== Protein composition of mouse liver measured by TMT mass spectrometry [1-337 of 6412] ==

Whole liver tissue from mice was digested and labelled with isobaric tandem mass tags. The labelled peptides were then fractionated at high pH and analysed by LC-MS/MS. The data come from a study of how mitochondrial protein composition differs between tissues and brain regions. The liver, the body's main metabolic and plasma-protein-producing organ, serves as a peripheral reference.

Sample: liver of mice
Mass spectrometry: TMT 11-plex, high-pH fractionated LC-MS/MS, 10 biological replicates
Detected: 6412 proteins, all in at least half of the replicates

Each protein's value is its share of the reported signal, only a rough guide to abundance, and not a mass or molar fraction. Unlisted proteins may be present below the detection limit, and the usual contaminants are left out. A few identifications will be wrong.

1. Cps1 [Q8C196]  17000 ppm
2. Bhmt [O35490]  4700 ppm
3. Alb [Q546G4]  4400 ppm
4. Fabp1 [P12710]  4400 ppm
5. Ass1 [Q3UEJ7]  3900 ppm
6. Q3U4D1 Adenosylhomocysteinase  3800 ppm
7. Aldh1l1 [Q8R0Y6]  3600 ppm
8. Hmgcs2 [P54869]  3300 ppm
9. Atp5f1a [Q03265]  3100 ppm
10. Aldob [Q91Y97]  2900 ppm
11. Acaa2 [Q3UKH3]  2800 ppm
12. Hspd1 [P63038]  2800 ppm
13. Gm3839 [S4R1W1]  2700 ppm
14. Atp5f1b [P56480]  2600 ppm
15. Glud1 [P26443]  2600 ppm
16. Scp2 [P32020]  2600 ppm
17. Sardh [Q3TWI2]  2600 ppm
18. EG433182 [Q5FW97]  2600 ppm
19. Myh9 [Q8VDD5]  2600 ppm
20. Pcx [E9QPD7]  2500 ppm
21. Aldh2 [Q3TVM2]  2500 ppm
22. Selenbp2 [A0A0R4J135]  2500 ppm
23. Gstm1 [P10649]  2500 ppm
24. Fasn [P19096]  2400 ppm
25. Plec [Q9QXS1]  2400 ppm
26. Pygl [Q9ET01]  2300 ppm
27. Aldh1a1 [P24549]  2200 ppm
28. Eef1a1 [Q3TII3]  2200 ppm
29. Krt8 [P11679]  2200 ppm
30. Fbp1 [Q9QXD6]  2100 ppm
31. P4hb [P09103]  2100 ppm
32. Uox [P25688]  2100 ppm
33. Hspa8 [P63017]  2100 ppm
34. Eef2 [P58252]  2000 ppm
35. C3 [P01027]  2000 ppm
36. Gstp1 [P19157]  2000 ppm
37. Sptan1 [P16546]  2000 ppm
38. Got2 [P05202]  2000 ppm
39. Hadha [Q8BMS1]  2000 ppm
40. Hspa5 [P20029]  2000 ppm
41. Arg1 [Q61176]  2000 ppm
42. Dync1h1 [Q9JHU4]  1900 ppm
43. Gsta3 [P30115]  1900 ppm
44. Krt18 [P05784]  1900 ppm
45. Sord [Q64442]  1900 ppm
46. Cat [P24270]  1900 ppm
47. Actb [Q3UBP6]  1900 ppm
48. Gm20425 [E9Q035]  1900 ppm
49. Rrbp1 [A2AVJ7]  1900 ppm
50. Rgn [Q64374]  1900 ppm
51. Hsp90b1 [Q3UAD6]  1900 ppm
52. Q9CWS5 Globin domain-containing protein  1800 ppm
53. Otc [Q543H3]  1800 ppm
54. Hspa9 [P38647]  1800 ppm
55. Hpd [P49429]  1700 ppm
56. Idh1 [Q8C338]  1700 ppm
57. Iqgap2 [Q3UQ44]  1700 ppm
58. mKIAA0034 [Q80U89]  1700 ppm
59. Akr1c6 [Q3UEM0]  1700 ppm
60. Pgk1 [P09411]  1700 ppm
61. Mthfd1 [Q922D8]  1700 ppm
62. Adh1 [Q3UKA4]  1600 ppm
63. Acsl1 [D3Z041]  1600 ppm
64. Tln1 [P26039]  1600 ppm
65. Rida [P52760]  1600 ppm
66. Tubb4b [P68372]  1600 ppm
67. Ca3 [P16015]  1600 ppm
68. Aox3 [G3X982]  1600 ppm
69. Acox1 [Q9R0H0]  1600 ppm
70. Hsd17b4 [P51660]  1600 ppm
71. Slc25a5 [Q545A2]  1500 ppm
72. Ces1d [Q8VCT4]  1500 ppm
73. Flnb [Q80X90]  1500 ppm
74. Mup14 [B8JI96]  1500 ppm
75. Aass [Q3UEQ9]  1500 ppm
76. Vcp [Q01853]  1500 ppm
77. Ephx2 [Q3UQ71]  1500 ppm
78. Tkfc [Q8VC30]  1400 ppm
79. Mat1a [Q91X83]  1400 ppm
80. Mug1 [P28665]  1400 ppm
81. Aldh6a1 [Q9EQ20]  1400 ppm
82. Cyp2c29 [Q64458]  1400 ppm
83. Dmgdh [Q5EBH4]  1400 ppm
84. Ehhadh [Q9DBM2]  1400 ppm
85. Mttp [O08601]  1400 ppm
86. Pdia3 [P27773]  1400 ppm
87. Asl [Q3UUH0]  1400 ppm
88. Slc27a2 [O35488]  1400 ppm
89. Acadvl [P50544]  1300 ppm
90. Vwa8 [Q8CC88]  1300 ppm
91. Hdlbp [Q3V1M8]  1300 ppm
92. Gpd1 [P13707]  1300 ppm
93. Calr [B2MWM9]  1300 ppm
94. aco1 [Q8VDC3]  1300 ppm
95. Hsp90ab1 [Q71LX8]  1300 ppm
96. Uroc1 [Q3UEL5]  1300 ppm
97. Lrpprc [Q6PB66]  1200 ppm
98. Hadhb [Q99JY0]  1200 ppm
99. Eprs1 [Q8CGC7]  1200 ppm
100. Prdx1 [P35700]  1200 ppm
101. Acly [Q3V117]  1200 ppm
102. Pgm2 [Q66JR7]  1200 ppm
103. Snd1 [Q3TW51]  1200 ppm
104. Actn4 [Q3ULT2]  1200 ppm
105. Vcl [Q64727]  1200 ppm
106. Apob [E9Q414]  1200 ppm
107. Fah [P35505]  1200 ppm
108. Suclg2 [Q9Z2I8]  1100 ppm
109. Cyp3a11 [Q3UEN8]  1100 ppm
110. Lrp1 [A0A0R4J0I9]  1100 ppm
111. Slc25a13 [Q9QXX4]  1100 ppm
112. Pzp [Q61838]  1100 ppm
113. Agl [F8VPN4]  1100 ppm
114. Adk [P55264]  1100 ppm
115. Sptbn1 [Q62261]  1100 ppm
116. Rdx [Q3U111]  1100 ppm
117. Anxa6 [F8WIT2]  1100 ppm
118. Gnmt [Q9QXF8]  1100 ppm
119. Acat1 [Q3TQP7]  1100 ppm
120. Sptbn2 [Q68FG2]  1100 ppm
121. H2bc14 [P10854]  1100 ppm
122. Pck1 [Q8CI37]  1100 ppm
123. Echs1 [Q8BH95]  1100 ppm
124. Gpx1 [P11352]  1100 ppm
125. Por [P37040]  1100 ppm
126. Dsp [E9Q557]  1100 ppm
127. Dpys [Q9EQF5]  1100 ppm
128. Tuba4a [A0A0A0MQA5]  1000 ppm
129. Immt [Q8CAQ8]  1000 ppm
130. Aldh4a1 [Q8CHT0]  1000 ppm
131. Me1 [P06801]  1000 ppm
132. Aco2 [Q99KI0]  1000 ppm
133. Dpyd [Q8CHR6]  1000 ppm
134. Serpina3k [A0A0R4J0I1]  1000 ppm
135. Sdha [Q8K2B3]  1000 ppm
136. Ugp2 [Q91ZJ5]  1000 ppm
137. Ndufs1 [Q91VD9]  1000 ppm
138. Fmo5 [P97872]  1000 ppm
139. Pklr [G3X925]  1000 ppm
140. Ldha [Q3THB4]  990 ppm
141. Mdh2 [P08249]  990 ppm
142. Aldh7a1 [Q9DBF1]  980 ppm
143. Ugt2b5 [Q3UWB9]  970 ppm
144. Mdh1 [P14152]  970 ppm
145. Col6a3 [E9PWQ3]  970 ppm
146. Hgd [O09173]  960 ppm
147. Abcd3 [P55096]  960 ppm
148. Ces3a [Q63880]  960 ppm
149. Pdia4 [A0A0R4J0Z1]  960 ppm
150. Cyp2e1 [Q05421]  960 ppm
151. Haao [Q78JT3]  950 ppm
152. Acads [Q07417]  950 ppm
153. Copa [Q8BTF0]  950 ppm
154. Eif3a [P23116]  940 ppm
155. Acadm [P45952]  940 ppm
156. Aldh9a1 [Q3THE7]  940 ppm
157. Acaca [Q5SWU9]  940 ppm
158. Hyou1 [Q9JKR6]  940 ppm
159. Tkt [P40142]  920 ppm
160. Stip1 [Q60864]  910 ppm
161. Hnrnpa2b1 [O88569]  900 ppm
162. Acsf2 [Q8VCW8]  900 ppm
163. Ncl [P09405]  900 ppm
164. Sucla2 [Q3UCC6]  890 ppm
165. Akr1d1 [Q8VCX1]  890 ppm
166. Ak2 [Q9WTP6]  890 ppm
167. Etfa [Q99LC5]  880 ppm
168. Atp1a1 [Q8VDN2]  880 ppm
169. Aldh8a1 [Q8BH00]  870 ppm
170. Uba1 [A0A1S6GWH5]  870 ppm
171. Pabpc1 [P29341]  860 ppm
172. Pcca [Q3UGC8]  860 ppm
173. Gcn1 [E9PVA8]  860 ppm
174. Hspa4 [Q571M2]  860 ppm
175. Hadh [Q61425]  860 ppm
176. Shmt2 [Q9CZN7]  860 ppm
177. Prdx6 [Q6A0D0]  860 ppm
178. Phb2 [O35129]  860 ppm
179. Hal [P35492]  850 ppm
180. Fh [P97807]  850 ppm
181. Ogdh [Q60597]  850 ppm
182. Ces1f [Q91WU0]  840 ppm
183. Bdh1 [Q80XN0]  840 ppm
184. Pah [P16331]  830 ppm
185. Decr1 [Q9CQ62]  830 ppm
186. Trap1 [Q3TK29]  830 ppm
187. Glul [P15105]  830 ppm
188. Sec14l2 [Q99J08]  830 ppm
189. Serpina1d [Q00897]  830 ppm
190. Ftcd [Q91XD4]  820 ppm
191. Ppia [Q5SVY2]  820 ppm
192. Gpi [P06745]  820 ppm
193. Aars [Q3UD67]  810 ppm
194. Cpt2 [P52825]  810 ppm
195. Mia3 [Q8BI84]  800 ppm
196. Got1 [P05201]  790 ppm
197. Ppib [P24369]  790 ppm
198. Gm20390 [E9PZF0]  790 ppm
199. Lmna [P48678]  790 ppm
200. Adh5 [P28474]  790 ppm
201. Etfdh [Q921G7]  790 ppm
202. Hsd17b10 [Q99N15]  780 ppm
203. Xdh [Q00519]  780 ppm
204. Acsm1 [Q91VA0]  780 ppm
205. Rack1 [P68040]  780 ppm
206. Hacl1 [Q9QXE0]  780 ppm
207. Uggt1 [Q6P5E4]  770 ppm
208. Pdcd6ip [Q80Y09]  770 ppm
209. Rdh7 [O88451]  770 ppm
210. Amdhd1 [Q9DBA8]  770 ppm
211. Hnrnpu [Q3TVV6]  770 ppm
212. Ywhae [P62259]  770 ppm
213. Macf1 [F7ACR9]  760 ppm
214. Rpn1 [Q8BMR3]  760 ppm
215. Gdi2 [Q3UPA3]  760 ppm
216. Atp5c1 [Q3UD06]  760 ppm
217. Gm4952 [Q5FW57]  760 ppm
218. Ranbp2 [Q9ERU9]  760 ppm
219. Mgst1 [E9QJW0]  750 ppm
220. Ide [Q8CGB9]  750 ppm
221. Ddb1 [Q3U1J4]  750 ppm
222. Shmt1 [P50431]  750 ppm
223. Cand1 [Q6ZQ38]  740 ppm
224. Pdzk1 [A0A0R4J1V0]  740 ppm
225. Fn1 [A0A087WSN6]  740 ppm
226. Kif13b [A0A286YCV9]  740 ppm
227. Cbr1 [B2RXY7]  740 ppm
228. Gpt [Q8QZR5]  730 ppm
229. Cyp2f2 [P33267]  730 ppm
230. Dld [O08749]  730 ppm
231. Hspg2 [E9PZ16]  730 ppm
232. Rps3a [P97351]  730 ppm
233. Eppk1 [Q8R0W0]  730 ppm
234. Vdac1 [Q60932]  720 ppm
235. Acad11 [A0A0R4J0I6]  720 ppm
236. Aifm1 [Q9Z0X1]  720 ppm
237. Lonp1 [Q8CGK3]  720 ppm
238. Eif4g1 [E9PVC5]  720 ppm
239. Spta1 [P08032]  720 ppm
240. Eea1 [Q8BL66]  710 ppm
241. Etfb [Q9DCW4]  710 ppm
242. Ppa1 [Q3UA53]  710 ppm
243. Cct5 [P80316]  700 ppm
244. Acox2 [Q9QXD1]  700 ppm
245. Qdpr [Q8BVI4]  700 ppm
246. Hmgcl [P38060]  700 ppm
247. Ddt [Q3UNI8]  700 ppm
248. Psmd1 [Q3TXS7]  700 ppm
249. Canx [Q3TXE5]  700 ppm
250. Bphl [Q3TDN8]  690 ppm
251. Gldc [Q91W43]  690 ppm
252. Mccc1 [Q99MR8]  690 ppm
253. Cyp1a2 [P00186]  690 ppm
254. Dbt [P53395]  690 ppm
255. Akr1c13 [Q571M4]  690 ppm
256. Flna [Q8BTM8]  690 ppm
257. Hsp90aa1 [P07901]  680 ppm
258. Oplah [Q8K010]  680 ppm
259. Akr1c14 [Q91WT7]  680 ppm
260. Prpf8 [Q99PV0]  680 ppm
261. Agxt2 [Q3UEG6]  680 ppm
262. Ivd [Q9JHI5]  680 ppm
263. Rpl4 [Q9D8E6]  680 ppm
264. Acsl5 [Q3UC67]  680 ppm
265. Tpi1 [P17751]  680 ppm
266. Abat [P61922]  680 ppm
267. Ephx1 [Q9D379]  670 ppm
268. Oat [P29758]  670 ppm
269. Vim [Q3U6S1]  670 ppm
270. Iars1 [Q8BU30]  670 ppm
271. Csad [Q9DBE0]  670 ppm
272. Hsd11b1 [P50172]  670 ppm
273. Opa1 [P58281]  670 ppm
274. Pa2g4 [P50580]  670 ppm
275. Ahnak [E9Q616]  670 ppm
276. Tars1 [Q9D0R2]  670 ppm
277. Tpp2 [Q64514]  670 ppm
278. Tcp1 [P11983]  670 ppm
279. Slc27a5 [Q4LDG0]  670 ppm
280. Eif4a1 [Q4FZL1]  660 ppm
281. Atp2a2 [Q5DTI2]  660 ppm
282. Uqcrc2 [Q9DB77]  660 ppm
283. Gcdh [A0A0A0MQ68]  660 ppm
284. Ganab [A1A4T2]  660 ppm
285. Ndufv1 [Q91YT0]  650 ppm
286. Gulo [P58710]  650 ppm
287. Cyp2a12 [P56593]  650 ppm
288. Vars [Q7TPT7]  650 ppm
289. Cth [Q8VCN5]  650 ppm
290. Abcb11 [J3QNY6]  650 ppm
291. Atp5f1 [Q3TJD4]  650 ppm
292. Ubr4 [A2AN08]  640 ppm
293. Gstz1 [Q9WVL0]  640 ppm
294. Ugdh [Q3TS38]  640 ppm
295. Rps27a [P62983]  640 ppm
296. Ugt2b1 [Q8R084]  640 ppm
297. Atp11c [Q9QZW0]  640 ppm
298. Dars [Q3TF87]  640 ppm
299. Erap1 [Q9EQH2]  640 ppm
300. Atp5pd [Q9DCX2]  640 ppm
301. Glyat [Q91XE0]  640 ppm
302. Rps3 [Q5YLW3]  640 ppm
303. Tufm [Q8BFR5]  640 ppm
304. Ddx5 [Q3V0Z8]  640 ppm
305. Tpr [F6ZDS4]  630 ppm
306. Cct2 [Q542X7]  630 ppm
307. Pfn1 [Q5SX50]  630 ppm
308. Dhrs4 [Q99LB2]  630 ppm
309. Sult2a8 [Q8BGL3]  630 ppm
310. Acaa1a [Q921H8]  630 ppm
311. Sdhb [Q3TE45]  630 ppm
312. C4b [P01029]  620 ppm
313. Cluh [A0A0R4J140]  620 ppm
314. Rps2 [Q3TXS9]  620 ppm
315. Aldh1b1 [Q9CZS1]  620 ppm
316. Kmo [Q91WN4]  620 ppm
317. Sec31a [Q3UPL0]  620 ppm
318. Mvp [E9Q3X0]  620 ppm
319. Cyp2c50 [Q91X77]  610 ppm
320. Papss2 [O88428]  610 ppm
321. Pipox [Q3UEJ8]  610 ppm
322. Hnrnpm [A0A1S6GWJ8]  610 ppm
323. Gstk1 [Q9DCM2]  610 ppm
324. Gpd2 [Q64521]  600 ppm
325. Golgb1 [B2RWW2]  600 ppm
326. Pgam1 [Q3U7Z6]  600 ppm
327. Uqcrc1 [Q9CZ13]  600 ppm
328. Cyp27a1 [Q9DBG1]  590 ppm
329. Psmd2 [Q3U9Y8]  590 ppm
330. Idh2 [P54071]  590 ppm
331. Akr1a1 [Q9JII6]  590 ppm
332. Crot [Q9DC50]  590 ppm
333. Gpt2 [Q8BGT5]  590 ppm
334. Pecr [Q99MZ7]  590 ppm
335. Cct8 [Q6A0F1]  580 ppm
336. Copb2 [O55029]  580 ppm
337. Hibch [Q8QZS1]  580 ppm

The top of the list is typical hepatocyte metabolism. It includes the urea-cycle enzymes carbamoyl-phosphate synthase 1, argininosuccinate synthase and arginase-1, methionine-cycle enzymes such as betaine-homocysteine methyltransferase and adenosylhomocysteinase, and the ketogenic enzyme HMG-CoA synthase 2. Albumin, complement C3 and vitamin D-binding protein are plasma proteins that the liver itself secretes.